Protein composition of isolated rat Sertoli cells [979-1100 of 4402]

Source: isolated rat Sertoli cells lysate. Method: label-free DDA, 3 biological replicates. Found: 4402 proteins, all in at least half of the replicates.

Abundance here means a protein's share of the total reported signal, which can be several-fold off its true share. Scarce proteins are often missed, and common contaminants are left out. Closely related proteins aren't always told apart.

{"rank": 979, "gene": "Actr2", "accession": "Q5M7U6", "name": "Actin-related protein 2", "share (%)": 0.017}
{"rank": 980, "gene": "Tmem206", "accession": "TM206_RAT", "name": "Transmembrane protein 206", "share (%)": 0.017}
{"rank": 981, "gene": "Tmx1", "accession": "Q52KJ9", "name": "Thioredoxin domain containing 1", "share (%)": 0.017}
{"rank": 982, "gene": "Crabp1", "accession": "P62966", "name": "Cellular retinoic acid-binding protein 1", "share (%)": 0.017}
{"rank": 983, "gene": "Tm9sf2", "accession": "Q66HG5", "name": "Transmembrane 9 superfamily member 2", "share (%)": 0.017}
{"rank": 984, "gene": "Mut", "accession": "D3ZKG1", "name": "Methylmalonyl CoA mutase", "share (%)": 0.017}
{"rank": 985, "gene": "Fam49b", "accession": "B2GUZ9", "name": "Fam49b protein", "share (%)": 0.017}
{"rank": 986, "gene": "Pecr", "accession": "A0A0G2JUF1", "name": "Peroxisomal trans-2-enoyl-CoA reductase", "share (%)": 0.017}
{"rank": 987, "gene": "Hgs", "accession": "A0A140TAH1", "name": "Hepatocyte growth factor-regulated tyrosine kinase substrate", "share (%)": 0.017}
{"rank": 988, "gene": "Nono", "accession": "Q5FVM4", "name": "Non-POU domain-containing octamer-binding protein", "share (%)": 0.017}
{"rank": 989, "gene": "Arl1", "accession": "P61212", "name": "ADP-ribosylation factor-like protein 1", "share (%)": 0.017}
{"rank": 990, "gene": "Ppt1", "accession": "P45479", "name": "Palmitoyl-protein thioesterase 1", "share (%)": 0.017}
{"rank": 991, "gene": "Ube2m", "accession": "D3ZNQ6", "name": "Ubiquitin-conjugating enzyme E2M", "share (%)": 0.017}
{"rank": 992, "gene": "Pls3", "accession": "F1LPK7", "name": "Plastin 3 (T-isoform), isoform CRA_a", "share (%)": 0.017}
{"rank": 993, "gene": "Atl3", "accession": "A0A0G2JSS9", "name": "Atlastin-3", "share (%)": 0.017}
{"rank": 994, "gene": "Sub1", "accession": "Q63396", "name": "Activated RNA polymerase II transcriptional coactivator p15", "share (%)": 0.017}
{"rank": 995, "gene": "H4f3", "accession": "M0R7B4", "name": "H1.3 linker histone, cluster member", "share (%)": 0.017}
{"rank": 996, "gene": "Rpl5", "accession": "P09895", "name": "Large ribosomal subunit protein uL18", "share (%)": 0.017}
{"rank": 997, "gene": "Cdk5rap3", "accession": "Q642E3", "name": "CDK5 regulatory subunit associated protein 3, isoform CRA_b", "share (%)": 0.017}
{"rank": 998, "gene": "Nup35", "accession": "NUP53_RAT", "name": "Nucleoporin NUP53", "share (%)": 0.017}
{"rank": 999, "gene": "Sept14", "accession": "D3ZHG7", "name": "Septin 14", "share (%)": 0.017}
{"rank": 1000, "gene": "COX1", "accession": "A0A0A1FZ34", "name": "Cytochrome c oxidase subunit 1", "share (%)": 0.017}
{"rank": 1001, "gene": "Ptrf", "accession": "G3V8L9", "name": "Polymerase I and transcript release factor", "share (%)": 0.017}
{"rank": 1002, "gene": "Lrrfip1", "accession": "Q66HF9", "name": "Leucine-rich repeat flightless-interacting protein 1", "share (%)": 0.017}
{"rank": 1003, "gene": "Urod", "accession": "B0BN55", "name": "Uroporphyrinogen decarboxylase", "share (%)": 0.017}
{"rank": 1004, "gene": "Aldh4a1", "accession": "A0A0G2JUB9", "name": "Delta-1-pyrroline-5-carboxylate dehydrogenase, mitochondrial", "share (%)": 0.017}
{"rank": 1005, "gene": "Raly", "accession": "E9PTI6", "name": "RALY heterogeneous nuclear ribonucleoprotein", "share (%)": 0.017}
{"rank": 1006, "gene": "TSN3", "accession": "C5NTX8", "name": "Tensin3", "share (%)": 0.017}
{"rank": 1007, "gene": "Sncb", "accession": "A0A0G2JSQ1", "name": "Beta-synuclein", "share (%)": 0.017}
{"rank": 1008, "gene": "Osgep", "accession": "Q9WVS2", "name": "tRNA N6-adenosine threonylcarbamoyltransferase", "share (%)": 0.017}
{"rank": 1009, "gene": "Xpo7", "accession": "A0A0G2JWA3", "name": "Exportin 7", "share (%)": 0.017}
{"rank": 1010, "gene": "Ube4a", "accession": "F1M9N5", "name": "Ubiquitin conjugation factor E4 A", "share (%)": 0.017}
{"rank": 1011, "gene": "Ndufb4", "accession": "F1LPG5", "name": "NADH:ubiquinone oxidoreductase subunit B4", "share (%)": 0.017}
{"rank": 1012, "gene": "Slc25a12", "accession": "F1LX07", "name": "Electrogenic aspartate/glutamate antiporter SLC25A12, mitochondrial", "share (%)": 0.017}
{"rank": 1013, "gene": "Osbp", "accession": "D4A9D8", "name": "Oxysterol-binding protein", "share (%)": 0.017}
{"rank": 1014, "gene": "Ncln", "accession": "A0A0H2UHD9", "name": "Nicalin", "share (%)": 0.017}
{"rank": 1015, "gene": "Mcm7", "accession": "Q1PS21", "name": "DNA helicase", "share (%)": 0.017}
{"rank": 1016, "gene": "Ampd2", "accession": "Q02356", "name": "AMP deaminase 2", "share (%)": 0.017}
{"rank": 1017, "gene": "Plxnb2", "accession": "D3ZQ57", "name": "Plexin B2", "share (%)": 0.017}
{"rank": 1018, "gene": "Git1", "accession": "A0A0G2K527", "name": "ARF GTPase-activating protein GIT1", "share (%)": 0.017}
{"rank": 1019, "gene": "Colgalt1", "accession": "B1H282", "name": "Collagen beta(1-O)galactosyltransferase 1", "share (%)": 0.017}
{"rank": 1020, "gene": "Pdlim1", "accession": "P52944", "name": "PDZ and LIM domain protein 1", "share (%)": 0.017}
{"rank": 1021, "gene": "Col4a1", "accession": "F1MA59", "name": "Collagen type IV alpha 1 chain", "share (%)": 0.017}
{"rank": 1022, "gene": "Ndufs3", "accession": "D3ZG43", "name": "NADH dehydrogenase (Ubiquinone) Fe-S protein 3 (Predicted), isoform CRA_c", "share (%)": 0.016}
{"rank": 1023, "gene": "Rab11fip1", "accession": "A0A0G2JYK2", "name": "Rab11 family-interacting protein 1", "share (%)": 0.016}
{"rank": 1024, "gene": "Lmnb2", "accession": "D3ZLC1", "name": "Lamin B2", "share (%)": 0.016}
{"rank": 1025, "gene": "Strap", "accession": "Q5XIG8", "name": "Serine-threonine kinase receptor-associated protein", "share (%)": 0.016}
{"rank": 1026, "gene": "Cops5", "accession": "F7EUU4", "name": "COP9 signalosome subunit 5", "share (%)": 0.016}
{"rank": 1027, "gene": "Epha2", "accession": "D3ZBN3", "name": "Eph receptor A2", "share (%)": 0.016}
{"rank": 1028, "gene": "Chd4", "accession": "E9PU01", "name": "Chromodomain helicase DNA-binding protein 4", "share (%)": 0.016}
{"rank": 1029, "gene": "Vamp7", "accession": "Q9JHW5", "name": "Vesicle-associated membrane protein 7", "share (%)": 0.016}
{"rank": 1030, "gene": "Vamp3", "accession": "P63025", "name": "Vesicle-associated membrane protein 3", "share (%)": 0.016}
{"rank": 1031, "gene": "Nup214", "accession": "D4ACK1", "name": "Nucleoporin 214", "share (%)": 0.016}
{"rank": 1032, "gene": "Nup50", "accession": "G3V7R1", "name": "RCG60197, isoform CRA_a", "share (%)": 0.016}
{"rank": 1033, "gene": "Ipo9", "accession": "D4A857", "name": "Importin 9", "share (%)": 0.016}
{"rank": 1034, "gene": "Fyttd1", "accession": "Q7TQ84", "name": "UAP56-interacting factor", "share (%)": 0.016}
{"rank": 1035, "gene": "Btf3", "accession": "Q5U3Y8", "name": "Transcription factor BTF3", "share (%)": 0.016}
{"rank": 1036, "gene": "Tes", "accession": "Q2LAP6", "name": "Testin", "share (%)": 0.016}
{"rank": 1037, "gene": "Emb", "accession": "O88775", "name": "Embigin", "share (%)": 0.016}
{"rank": 1038, "gene": "Nup188", "accession": "F1LRC6", "name": "Nucleoporin 188", "share (%)": 0.016}
{"rank": 1039, "gene": "Bcl2l13", "accession": "D3ZT71", "name": "BCL2-like 13", "share (%)": 0.016}
{"rank": 1040, "gene": "Sccpdh", "accession": "Q6AY30", "name": "Saccharopine dehydrogenase-like oxidoreductase", "share (%)": 0.016}
{"rank": 1041, "gene": "Cspg4", "accession": "Q00657", "name": "Chondroitin sulfate proteoglycan 4", "share (%)": 0.016}
{"rank": 1042, "gene": "Rhot1", "accession": "A0A0G2K777", "name": "Ras homolog family member T1", "share (%)": 0.016}
{"rank": 1043, "gene": "Cfl1", "accession": "P45592", "name": "Cofilin-1", "share (%)": 0.016}
{"rank": 1044, "gene": "Cyb5b", "accession": "P04166", "name": "Cytochrome b5 type B", "share (%)": 0.016}
{"rank": 1045, "gene": "Golga1", "accession": "D4A6K4", "name": "Golgi autoantigen, golgin subfamily a, 1 (Predicted)", "share (%)": 0.016}
{"rank": 1046, "gene": "Dnajb4", "accession": "Q5XIP0", "name": "DnaJ (Hsp40) homolog, subfamily B, member 4", "share (%)": 0.016}
{"rank": 1047, "gene": "Cul4b", "accession": "D3ZK73", "name": "Cullin 4B", "share (%)": 0.016}
{"rank": 1048, "gene": "Sec63", "accession": "A0A0G2JUJ9", "name": "SEC63 homolog, protein translocation regulator", "share (%)": 0.016}
{"rank": 1049, "gene": "Nap1l1", "accession": "G3V6H9", "name": "Nucleosome assembly protein 1-like 1", "share (%)": 0.016}
{"rank": 1050, "gene": "Stt3a", "accession": "A0A0G2JWH5", "name": "Serine/threonine-protein kinase Chk1", "share (%)": 0.016}
{"rank": 1051, "gene": "Ctnnal1", "accession": "D4A739", "name": "Catenin (Cadherin associated protein), alpha-like 1 (Predicted)", "share (%)": 0.016}
{"rank": 1052, "gene": "Napa", "accession": "P54921", "name": "Alpha-soluble NSF attachment protein", "share (%)": 0.016}
{"rank": 1053, "gene": "Cyc1", "accession": "D3ZFQ8", "name": "Cytochrome c-1", "share (%)": 0.016}
{"rank": 1054, "gene": "Fbp1", "accession": "P19112", "name": "Fructose-1,6-bisphosphatase 1", "share (%)": 0.016}
{"rank": 1055, "gene": "Eif5b", "accession": "A0A0H2UHV4", "name": "Eukaryotic translation initiation factor 5B", "share (%)": 0.016}
{"rank": 1056, "gene": "P4ha2", "accession": "A0A0G2JYL4", "name": "Prolyl 4-hydroxylase subunit alpha 2", "share (%)": 0.016}
{"rank": 1057, "gene": "Mapk1", "accession": "P63086", "name": "Mitogen-activated protein kinase 1", "share (%)": 0.016}
{"rank": 1058, "gene": "Hdgfl1", "accession": "Q5RKK8", "name": "Hepatoma derived growth factor-like 1", "share (%)": 0.016}
{"rank": 1059, "gene": "Cops6", "accession": "D3ZI16", "name": "COP9 (Constitutive photomorphogenic) homolog, subunit 6 (Arabidopsis thaliana) (Predicted), isoform CRA_a", "share (%)": 0.016}
{"rank": 1060, "gene": "Dctn3", "accession": "D4A1B8", "name": "Dynactin subunit 3", "share (%)": 0.016}
{"rank": 1061, "gene": "Myef2", "accession": "D4AEI5", "name": "Myelin expression factor 2", "share (%)": 0.016}
{"rank": 1062, "gene": "Rab6a", "accession": "Q9WVB1", "name": "Ras-related protein Rab-6A", "share (%)": 0.015}
{"rank": 1063, "gene": "Acox1", "accession": "P07872", "name": "Peroxisomal acyl-coenzyme A oxidase 1", "share (%)": 0.015}
{"rank": 1064, "gene": "Rpl26", "accession": "G3V6I9", "name": "60S ribosomal protein L26", "share (%)": 0.015}
{"rank": 1065, "gene": "Pccb", "accession": "Q68FZ8", "name": "Propionyl coenzyme A carboxylase, beta polypeptide", "share (%)": 0.015}
{"rank": 1066, "gene": "Atp6v0d1", "accession": "Q5M7T6", "name": "ATPase H+-transporting V0 subunit D1", "share (%)": 0.015}
{"rank": 1067, "gene": "Pam", "accession": "P14925", "name": "Peptidylglycine alpha-amidating monooxygenase", "share (%)": 0.015}
{"rank": 1068, "gene": "Pak2", "accession": "Q64303", "name": "Serine/threonine-protein kinase PAK 2", "share (%)": 0.015}
{"rank": 1069, "gene": "Rpl23", "accession": "P62832", "name": "Large ribosomal subunit protein uL14", "share (%)": 0.015}
{"rank": 1070, "gene": "Acaa1a", "accession": "P21775", "name": "3-ketoacyl-CoA thiolase A, peroxisomal", "share (%)": 0.015}
{"rank": 1071, "gene": "Timm13", "accession": "P62076", "name": "Mitochondrial import inner membrane translocase subunit Tim13", "share (%)": 0.015}
{"rank": 1072, "gene": "Kank2", "accession": "D3ZD05", "name": "KN motif and ankyrin repeat domain-containing protein 2", "share (%)": 0.015}
{"rank": 1073, "gene": "Mmp14", "accession": "Q10739", "name": "Matrix metalloproteinase-14", "share (%)": 0.015}
{"rank": 1074, "gene": "Itga7", "accession": "Q63258", "name": "Integrin alpha-7", "share (%)": 0.015}
{"rank": 1075, "gene": "Psme4", "accession": "A0A0G2K9R9", "name": "Proteasome activator subunit 4", "share (%)": 0.015}
{"rank": 1076, "gene": "Oxct2a", "accession": "Q5XIJ9", "name": "Succinyl-CoA:3-ketoacid coenzyme A transferase 2A, mitochondrial", "share (%)": 0.015}
{"rank": 1077, "gene": "Golga4", "accession": "A0A0G2JUE4", "name": "Golgin subfamily A member 4", "share (%)": 0.015}
{"rank": 1078, "gene": "Rrm1", "accession": "Q5U2Q5", "name": "Ribonucleoside-diphosphate reductase", "share (%)": 0.015}
{"rank": 1079, "gene": "Kdelc2", "accession": "KDEL2_RAT", "name": "KDEL motif-containing protein 2", "share (%)": 0.015}
{"rank": 1080, "gene": "Prpsap2", "accession": "O08618", "name": "Phosphoribosyl pyrophosphate synthase-associated protein 2", "share (%)": 0.015}
{"rank": 1081, "gene": "Txnrd1", "accession": "O89049", "name": "Thioredoxin reductase 1, cytoplasmic", "share (%)": 0.015}
{"rank": 1082, "gene": "Adpgk", "accession": "G3V784", "name": "ADP-dependent glucokinase", "share (%)": 0.015}
{"rank": 1083, "gene": "Hsph1", "accession": "Q66HA8", "name": "Heat shock protein 105 kDa", "share (%)": 0.015}
{"rank": 1084, "gene": "Ppfibp1", "accession": "A0A0G2K781", "name": "PPFIA-binding protein 1", "share (%)": 0.015}
{"rank": 1085, "gene": "Acss1", "accession": "D3ZZN3", "name": "Acetyl-coenzyme A synthetase", "share (%)": 0.015}
{"rank": 1086, "gene": "Pcmt1", "accession": "P22062", "name": "Protein-L-isoaspartate(D-aspartate) O-methyltransferase", "share (%)": 0.015}
{"rank": 1087, "gene": "Snrpd1", "accession": "B2RZB7", "name": "Small nuclear ribonucleoprotein D1", "share (%)": 0.015}
{"rank": 1088, "gene": "Pdxdc1", "accession": "B5DFK8", "name": "Pdxdc1 protein", "share (%)": 0.015}
{"rank": 1089, "gene": "Pfdn2", "accession": "B0BN18", "name": "Prefoldin subunit 2", "share (%)": 0.015}
{"rank": 1090, "gene": "Smim1", "accession": "F1M654", "name": "RCG31049, isoform CRA_a", "share (%)": 0.015}
{"rank": 1091, "gene": "Dync1i2", "accession": "Q62871", "name": "Cytoplasmic dynein 1 intermediate chain 2", "share (%)": 0.015}
{"rank": 1092, "gene": "Nln", "accession": "A0A0G2JSY3", "name": "Neurolysin (Metallopeptidase M3 family), isoform CRA_a", "share (%)": 0.015}
{"rank": 1093, "gene": "Ehd1", "accession": "Q641Z6", "name": "EH domain-containing protein 1", "share (%)": 0.015}
{"rank": 1094, "gene": "Trip12", "accession": "A0A0G2JU73", "name": "E3 ubiquitin-protein ligase TRIP12", "share (%)": 0.015}
{"rank": 1095, "gene": "Nup155", "accession": "A0A0G2K7T6", "name": "Nuclear pore complex protein Nup155", "share (%)": 0.015}
{"rank": 1096, "gene": "Sri", "accession": "B0BNJ1", "name": "LOC683667 protein", "share (%)": 0.015}
{"rank": 1097, "gene": "P3h1", "accession": "A0A0G2K199", "name": "Leprecan 1, isoform CRA_c", "share (%)": 0.015}
{"rank": 1098, "gene": "Tmem14c", "accession": "B0BNJ9", "name": "RCG44002, isoform CRA_a", "share (%)": 0.015}
{"rank": 1099, "gene": "Cdc42", "accession": "Q8CFN2", "name": "Cell division control protein 42 homolog", "share (%)": 0.015}
{"rank": 1100, "gene": "Exoc4", "accession": "Q62824", "name": "Exocyst complex component 4", "share (%)": 0.015}